## AKAP8L A-kinase anchor protein 8-like, Homo sapiens (entries 1 to 206 of 620)

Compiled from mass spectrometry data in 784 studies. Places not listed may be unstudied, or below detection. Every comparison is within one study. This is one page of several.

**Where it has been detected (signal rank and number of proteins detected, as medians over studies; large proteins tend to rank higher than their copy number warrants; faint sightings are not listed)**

* SNU-423 cells  no. 600 of 6600 (1 study)
* JJN-3 cells  no. 920 of 8400 (1 study)
* Hep3B2.1-7 cells  no. 910 of 6600 (1 study)
* iPSC-derived neural cells  no. 1100 of 8300 (1 study)
* Flp-In T-REx 293 cells  no. 1100 of 8300 (1 study)
* imBMEP-A cells  no. 760 of 3500 (1 study)
* THP-1 macrophages (Homo sapiens with Vaccinia virus)  no. 1100 of 7200 (1 study)
* NCI-H929 cells  no. 1300 of 8500 (1 study)
* fibroblasts (Homo sapiens with Human betaherpesvirus 5)  no. 1100 of 6900 (1 study)
* 1321N1 cells  no. 1500 of 11000 (1 study)
* osteosarcoma cells  no. 1300 of 7100 (1 study)
* neurons  no. 1100 of 5800 (1 study)
* QH cells  no. 900 of 3500 (1 study)
* telencephalic organoids  no. 1200 of 5900 (1 study)
* LM2 cells  no. 1300 of 7400 (1 study)
* Merkel cell carcinoma xenograft tumor (Homo sapiens with Mus musculus)  no. 1600 of 11000 (1 study)
* KBM-7 cells  no. 1300 of 7500 (1 study)
* K029A cells  no. 1300 of 6600 (1 study)
* iPSC-derived neuronal cells  no. 1500 of 7600 (1 study)
* double-positive cells  no. 1300 of 5800 (1 study)
* testis  no. 1300 of 5700 (1 study)
* MD55A3 cells  no. 1500 of 7700 (1 study)
* acute myeloid leukemia cells  no. 1200 of 4300 (1 study)
* NCI-H660 cells  no. 1700 of 9500 (1 study)
* urothelial cells  no. 1500 of 7500 (1 study)
* colorectal cancer organoids  no. 1400 of 6200 (3 studies, 1400 to 3100)
* urothelial cells (Homo sapiens with BK polyomavirus)  no. 1600 of 7500 (1 study)
* KMS-34 cells  no. 1200 of 4700 (1 study)
* BT-549 cells  no. 1500 of 7000 (3 studies, 1400 to 2400)
* neural progenitor cells  no. 1600 of 7300 (3 studies, 1500 to 2600)
* luminal progenitor cells  no. 1500 of 5800 (1 study)
* COR-L24 cells  no. 1800 of 8500 (1 study)
* VL-17A cells  no. 1500 of 6100 (1 study)
* iPSC-derived retinal pigment epithelium  no. 1700 of 7600 (1 study)
* Kasumi-1 cells  no. 1300 of 4500 (3 studies, 1000 to 2600)
* OCI-Ly1 cells  no. 1700 of 7900 (1 study)
* NALM-6 cells  no. 1800 of 8100 (1 study)
* embryoid bodies  no. 1700 of 7200 (1 study)
* Ishikawa cells  no. 1600 of 6800 (1 study)
* EBC-1 cells  no. 1400 of 5000 (2 studies, 1000 to 1800)
* SK-MEL-28 cells  no. 2100 of 11000 (1 study)
* GSC456 glioblastoma stem cells  no. 1700 of 7000 (1 study)
* RD cells (Homo sapiens with Enterovirus A71)  no. 1000 of 2600 (1 study)
* MOLT-4 cells  no. 1500 of 5600 (2 studies, 950 to 2100)
* 293T cells (Homo sapiens with Severe acute respiratory syndrome coronavirus 2)  no. 1800 of 7600 (1 study)
* HEK293T cells (Homo sapiens with Severe acute respiratory syndrome coronavirus 2)  no. 1500 of 5200 (1 study)
* KYSE-270 cells  no. 1900 of 8300 (1 study)
* RC-K8 cells  no. 1900 of 7800 (1 study)
* SCC13 cells  no. 1400 of 4400 (1 study)
* PeTa cells  no. 1300 of 3700 (1 study)
* LNCaP-abl cells  no. 950 of 1900 (1 study)
* cultured breast cell line  no. 1800 of 6900 (1 study)
* SEM cells  no. 2000 of 8100 (1 study)
* HEK293 Flp-In cells  no. 2100 of 8400 (1 study)
* naive pluripotent stem cells  no. 1500 of 4300 (1 study)
* neuroblastoma cells  no. 900 of 1600 (1 study)
* LP-1 cells  no. 2100 of 8100 (1 study)
* lymphoma cell lines  no. 2200 of 9100 (1 study)
* TIG-3 cells  no. 1900 of 6700 (1 study)
* WaGa cells (Homo sapiens with Merkel cell polyomavirus)  no. 1500 of 4200 (1 study)
* colon cancer cells  no. 1800 of 6100 (1 study)
* A549 cells (Homo sapiens with Simian adenovirus Y25 with Severe acute respiratory syndrome coronavirus 2)  no. 1900 of 6400 (1 study)
* HFFF-TERT fibroblasts (Homo sapiens with Human betaherpesvirus 5)  no. 2000 of 7000 (2 studies, 1700 to 2200)
* induced neurons  no. 2000 of 7600 (3 studies, 1300 to 3700)
* D283 Med cells  no. 2300 of 9600 (1 study)
* MEL202 R625G-DEG cells  no. 2100 of 7900 (1 study)
* Hs 578T cells  no. 1800 of 5600 (2 studies, 900 to 2600)
* trophectoderm-like cells  no. 2200 of 8600 (1 study)
* renal proximal tubular epithelial cells  no. 2100 of 7500 (1 study)
* BT40 cells  no. 1700 of 4600 (1 study)
* K562 cells  no. 1900 of 6100 (21 studies, middle half 1500 to 2200)
* mammary xenograft tumor (Homo sapiens with Mus musculus)  no. 2200 of 8100 (1 study)
* AMO-1 cells  no. 1800 of 5300 (1 study)
* kidney organoids  no. 1400 of 3500 (1 study)
* A549 cells (Homo sapiens with Influenza A virus)  no. 2300 of 8800 (2 studies, 2000 to 2600)
* Flp-In 293 cells  no. 2200 of 7700 (1 study)
* LNCaP AI cells  no. 2000 of 6700 (1 study)
* N/TERT-1 keratinocytes  no. 2100 of 6900 (1 study)
* iPSC-derived cardiomyocytes  no. 1900 of 6100 (6 studies, 920 to 4000)
* OMM2.3 cells  no. 1400 of 3300 (1 study)
* NLF cells  no. 1500 of 3600 (1 study)
* 293T cells  no. 1800 of 5400 (2 studies)
* PC-3 cells  no. 2100 of 6900 (7 studies, 1700 to 3100)
* HCT116 cells  no. 1900 of 5400 (31 studies, middle half 1700 to 2500)
* astrocytes (Homo sapiens with Human immunodeficiency virus 1 with Severe acute respiratory syndrome coronavirus 2)  no. 1900 of 5600 (1 study)
* HFFF2 cells (Homo sapiens with Human betaherpesvirus 5)  no. 2100 of 6800 (1 study)
* BT-20 cells  no. 2300 of 8100 (1 study)
* HLE-B3 cells  no. 1700 of 4600 (1 study)
* HEK293 cells  no. 2100 of 6600 (39 studies, middle half 1800 to 2400)
* renal proximal tubular epithelial cells (Homo sapiens with BK polyomavirus)  no. 2200 of 7500 (1 study)
* SK-N-BE(2)-C cells  no. 1800 of 4700 (1 study)
* SW480 and SW620 cells  no. 1600 of 3700 (1 study)
* UT-7 cells  no. 2000 of 5900 (1 study)
* T-ALL cells  no. 1800 of 4800 (2 studies, 1200 to 2400)
* QBI-293 cells  no. 2200 of 7000 (1 study)
* MKL-1 cells (Homo sapiens with Merkel cell polyomavirus)  no. 1600 of 3900 (1 study)
* iPSC-derived myoblasts  no. 2000 of 5700 (1 study)
* 1BR3-hTERT cells  no. 2300 of 7400 (1 study)
* HEK293T cells  no. 2000 of 5500 (41 studies, middle half 1600 to 2300)
* Jurkat cells  no. 2100 of 6300 (16 studies, middle half 1600 to 2700)
* kidney tubular epithelial cells  no. 2500 of 9200 (1 study)
* Ewing sarcoma xenograft tumors (Homo sapiens with Mus musculus)  no. 2000 of 5600 (1 study)
* giant cell tumor of bone cells  no. 2200 of 7000 (1 study)
* HMy2.C1R cells  no. 2300 of 7700 (1 study)
* HSC-6 cells  no. 1500 of 3200 (1 study)
* OE33 cells  no. 1800 of 4600 (2 studies, 780 to 2800)
* AML cells  no. 2100 of 5800 (4 studies, 1900 to 2300)
* T-REx-293 cells  no. 2300 of 7100 (2 studies, 1700 to 2900)
* A431 cells  no. 2400 of 8000 (2 studies, 1300 to 3500)
* skin tumor  no. 2200 of 6500 (1 study)
* low-grade serous ovarian carcinoma cell lines  no. 2000 of 5500 (1 study)
* BxPC-3 cells  no. 1600 of 3400 (2 studies)
* Caco-2 cells (Homo sapiens with Severe acute respiratory syndrome coronavirus 2)  no. 2000 of 5200 (3 studies, 1700 to 2900)
* prostate cancer cells  no. 2500 of 8400 (2 studies, 2400 to 2600)
* NCI-H292 cells  no. 2100 of 6000 (1 study)
* KM12L4a cells  no. 2100 of 5600 (1 study)
* astrocytes (Homo sapiens with Severe acute respiratory syndrome coronavirus 2)  no. 2100 of 5600 (1 study)
* Huh7 cells (Homo sapiens with Severe acute respiratory syndrome coronavirus 2)  no. 2100 of 5900 (2 studies, 2000 to 2300)
* cervical squamous cell carcinoma cells  no. 2200 of 6300 (1 study)
* MDA-MB-468 cells  no. 2200 of 6200 (4 studies, 1700 to 2700)
* intestine  no. 1400 of 2600 (1 study)
* 143B cells  no. 1900 of 4500 (1 study)
* induced pluripotent stem cells  no. 2400 of 7700 (15 studies, middle half 2200 to 3100)
* MDA-MB-231-LM2 cells  no. 2100 of 5600 (1 study)
* T2 cells  no. 1900 of 4700 (1 study)
* hCMEC/D3 cells  no. 2100 of 5500 (2 studies, 700 to 3500)
* Huh7 cells  no. 2400 of 7400 (9 studies, middle half 2000 to 2500)
* iPSC-derived cortical neurons  no. 2100 of 5500 (2 studies, 1900 to 2300)
* prostate cancer organoids  no. 2400 of 7100 (1 study)
* MUTZ-3 cells  no. 1800 of 4200 (1 study)
* SU.86.86 cells  no. 2500 of 7900 (1 study)
* bone marrow mesenchymal stem cells  no. 2400 of 7100 (1 study)
* Huh7 cells (Homo sapiens with MERS coronavirus)  no. 2400 of 6900 (1 study)
* pancreatic cancer cells  no. 2300 of 6300 (3 studies, 1900 to 3700)
* MDA-MB-231 cells  no. 2000 of 5000 (28 studies, middle half 1400 to 2600)
* ABC-1 cells  no. 1700 of 3300 (1 study)
* cerebral organoids  no. 2300 of 6100 (7 studies, 1800 to 3200)
* iPSC-derived midbrain progenitor cells  no. 2400 of 6700 (1 study)
* pancreatic neuroendocrine neoplasm  no. 2400 of 7000 (1 study)
* SK-N-BE(2) cells (Homo sapiens with Human alphaherpesvirus 3)  no. 2200 of 5600 (1 study)
* SW620 cells  no. 2400 of 6700 (4 studies, 2100 to 3000)
* 451Lu cells  no. 1800 of 4000 (1 study)
* trophoblast stem cells  no. 2100 of 5200 (2 studies, 1600 to 2600)
* LGG275 astrocytoma cells  no. 2100 of 5300 (1 study)
* hematopoietic stem cells  no. 1700 of 3500 (1 study)
* RKO cells  no. 2500 of 7100 (4 studies, 1900 to 3900)
* PC-3 and PC-3M cells  no. 1500 of 2600 (1 study)
* dentate gyrus  no. 2100 of 4900 (1 study)
* GAMG cells  no. 2500 of 7000 (2 studies, 1600 to 3300)
* astrocytes  no. 2200 of 5600 (1 study)
* ovarian clear cell carcinoma cells  no. 2300 of 6100 (1 study)
* glioblastoma stem cells  no. 1500 of 2500 (1 study)
* spleen  no. 1700 of 3200 (1 study)
* HFFF-TERT fibroblasts  no. 2500 of 6900 (2 studies, 2300 to 2700)
* gastric cancer cell lines  no. 2600 of 7500 (1 study)
* HFFF-TERT fibroblasts (Homo sapiens with Vaccinia virus)  no. 2500 of 6900 (2 studies, 2300 to 2700)
* iPSC-derived astrocytes  no. 2500 of 6800 (4 studies, 920 to 2900)
* Capan-2 cells  no. 2100 of 4900 (1 study)
* MIA PaCa-2 cells  no. 2300 of 6100 (9 studies, middle half 2100 to 2600)
* fibroblasts (Homo sapiens with Murine respirovirus)  no. 2600 of 7300 (1 study)
* U1 cells (Homo sapiens with Human immunodeficiency virus 1)  no. 2400 of 6400 (1 study)
* iPS cells  no. 1900 of 3800 (4 studies, 1500 to 4800)
* medulloblastoma  no. 2700 of 7700 (2 studies, 2200 to 3100)
* SET-2 cells  no. 2300 of 5900 (1 study)
* HAP1 cells  no. 2600 of 7100 (10 studies, middle half 2200 to 3100)
* C-28/I2 cells  no. 1900 of 3800 (1 study)
* THP-1 macrophages  no. 2300 of 5500 (7 studies, 1100 to 2800)
* iPSC-derived cardiac cells  no. 2500 of 6800 (1 study)
* LS174T cells  no. 2400 of 6000 (1 study)
* Expi293F cells  no. 1800 of 3400 (1 study)
* thymus  no. 1700 of 3100 (1 study)
* THP-1 cells  no. 2400 of 6000 (11 studies, middle half 1800 to 2700)
* fibroblasts  no. 2600 of 7300 (3 studies, 2300 to 2700)
* bone marrow plasma cells  no. 2200 of 4900 (2 studies)
* iPSC-derived astrocytes (Homo sapiens with JC polyomavirus)  no. 2700 of 7600 (1 study)
* OPM-2 cells  no. 2800 of 8100 (1 study)
* fibroblasts (Homo sapiens with human cytomegalovirus)  no. 2500 of 6600 (1 study)
* LNCaP cells  no. 2500 of 6300 (5 studies, 1600 to 3200)
* T47D cells  no. 2200 of 5200 (6 studies, 1600 to 3100)
* HEL92.1.7 cells  no. 2400 of 5800 (1 study)
* HFFF-TERT fibroblasts (Homo sapiens with human cytomegalovirus)  no. 2400 of 5800 (1 study)
* MCF-7 cells  no. 2500 of 6400 (20 studies, middle half 2100 to 2900)
* pericytes (Homo sapiens with Severe acute respiratory syndrome coronavirus 2)  no. 2500 of 6500 (1 study)
* osteoblasts  no. 2600 of 7100 (1 study)
* LS1034 cells  no. 2800 of 7900 (1 study)
* WM-266-4 cells  no. 1600 of 2500 (1 study)
* A549 cells (Homo sapiens with Severe acute respiratory syndrome coronavirus 2)  no. 2400 of 6000 (2 studies, 2300 to 2600)
* PL-21 cells  no. 2400 of 5700 (1 study)
* A549-hACE2 cells  no. 2600 of 6700 (1 study)
* H9 embryonic stem cells  no. 2100 of 4600 (1 study)
* HT-1080 cells  no. 2900 of 8200 (3 studies, 2400 to 3000)
* embryonic stem cells  no. 2700 of 7200 (5 studies, 1900 to 3200)
* iPSC-derived dopaminergic neurons  no. 3000 of 8800 (1 study)
* HepG2 cells  no. 2600 of 6700 (17 studies, middle half 2000 to 3000)
* HCCLM3 cells  no. 2400 of 5800 (1 study)
* A375 cells  no. 2500 of 6100 (11 studies, middle half 2200 to 2700)
* cortical organoids  no. 2200 of 4900 (3 studies, 2200 to 2400)
* HK-2 cells  no. 2200 of 4600 (2 studies, 1600 to 2800)
* peripheral blood mononuclear cells  no. 2500 of 6100 (4 studies, 1400 to 4000)
* A549-hACE2 cells (Homo sapiens with Severe acute respiratory syndrome coronavirus 2)  no. 2600 of 6700 (1 study)
* CD34+ hematopoietic stem/progenitor cells  no. 2700 of 7000 (1 study)
* stem cell-derived islets  no. 2200 of 4700 (1 study)
* BLM cells  no. 2800 of 7700 (1 study)
* KG-1a cells  no. 2500 of 6000 (1 study)
* peripheral blood leukemia cells  no. 2400 of 5600 (3 studies, 2400 to 2700)
* SUM159PT cells  no. 2500 of 6000 (4 studies, 1200 to 2700)